Title: Basic leucine zipper and W2 domains 1 (BZW1) in Bos taurus

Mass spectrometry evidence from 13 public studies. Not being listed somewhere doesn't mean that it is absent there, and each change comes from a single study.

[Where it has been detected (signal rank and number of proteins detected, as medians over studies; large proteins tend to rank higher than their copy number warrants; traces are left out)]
- MDBK cells: #220 of 3100 (1 study)
- MDBK cells (Bos taurus with Caprine alphaherpesvirus 1): #240 of 3100 (1 study)
- myoblasts: #310 of 4800 (1 study)
- endometrial epithelial cells: #380 of 1700 (1 study)
- blastocyst: #650 of 2300 (1 study)
- submandibular gland: #820 of 3100 (1 study)
- kidney: #1100 of 5200 (1 study)
- granulosa cells: #1000 of 4100 (1 study)
- rumen epithelium: #900 of 3000 (1 study)
- testis: #1100 of 4400 (1 study)
- arcuate nucleus: #1700 of 4300 (1 study)
- cumulus cells: #1200 of 2100 (1 study)
- peripheral blood lymphocytes: #1300 of 1900 (1 study)
- anterior pituitary: #2600 of 3800 (1 study)

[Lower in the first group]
- conventional differentiation medium vs undifferentiated myoblasts in myoblast medium — primary bovine myoblast lines derived from skeletal muscle and expanded in culture — 2.4x (n=2)